Title: atf1, Transcription factor atf1 in Schizosaccharomyces pombe

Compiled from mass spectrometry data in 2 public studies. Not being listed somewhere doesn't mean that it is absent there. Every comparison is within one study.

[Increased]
Schizosaccharomyces pombe whole-cell lysates; phosphate-free medium for 4 h vs before starvation: 1.4×
Schizosaccharomyces pombe whole-cell lysates; phosphate-free medium for 8 h vs before starvation: 1.4×
Schizosaccharomyces pombe whole-cell lysates; phosphate-free medium for 12 h vs before starvation: 1.5×
Schizosaccharomyces pombe whole-cell lysates; phosphate-free medium for 24 h vs before starvation: 1.5×

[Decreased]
culture medium of Schizosaccharomyces pombe cells grown in defined synthetic medium for 12 h; phosphate starvation for 12 h vs phosphate-replete medium: 1.7× (n=3)